Cyclo(Trp-Pro)

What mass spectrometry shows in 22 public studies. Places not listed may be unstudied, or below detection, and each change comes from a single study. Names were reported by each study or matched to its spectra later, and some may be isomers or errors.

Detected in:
cultured cells (Bacillus subtilis) — 3 studies
cultured cells (Actinomycetales) — 1 study
cultured cells (Amycolatopsis) — 1 study
cultured cells (Bacillus) — 1 study
cultured cells (Bacillus amyloliquefaciens) — 1 study
cultured cells (Bacteria) — 1 study
cultured cells (Bacteroides fragilis) — 1 study
cultured cells (Bacteroides thetaiotaomicron) — 1 study
cultured cells (Burkholderia thailandensis) — 1 study
cultured cells (Epicoccum nigrum) — 1 study
sputum (Homo sapiens) — 1 study
cultured cells (Lacticaseibacillus casei) — 1 study
cultured cells (Penicillium sp.) — 1 study
cultured cells (Pseudomonas aeruginosa) — 1 study
cultured cells (Pseudomonas baetica) — 1 study
cultured cells (Pseudomonas chlororaphis with Bacillus subtilis) — 1 study
cultured cells (Pseudomonas frederiksbergensis) — 1 study
cultured cells (Pseudomonas plecoglossicida) — 1 study
cultured cells (Pseudomonas putida) — 1 study
cultured cells (Pseudomonas sp.) — 1 study
cultured cells (Pseudomonas sp. with Bacillus subtilis) — 1 study
cultured cells (Rahnella aquatilis) — 1 study
cultured cells (Streptomyces coelicolor) — 1 study
cultured cells (Streptomyces sp.) — 1 study
cultured cells (Yokenella regensburgei) — 1 study
ocean sediment (microbial community) — 1 study

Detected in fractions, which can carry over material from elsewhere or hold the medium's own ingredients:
cultured cells, culture medium (Staphylococcus aureus) — 3 studies
cultured cells, culture medium (Actinobacteria bacterium) — 1 study
cultured cells, culture medium (Cutibacterium acnes with Staphylococcus aureus) — 1 study
cultured cells, culture medium (Cutibacterium acnes) — 1 study
cultured cells, culture medium (Streptomyces mirabilis) — 1 study
cultured cells, culture medium (Streptomyces sp.) — 1 study
culture medium (microbial community with Mus musculus) — 1 study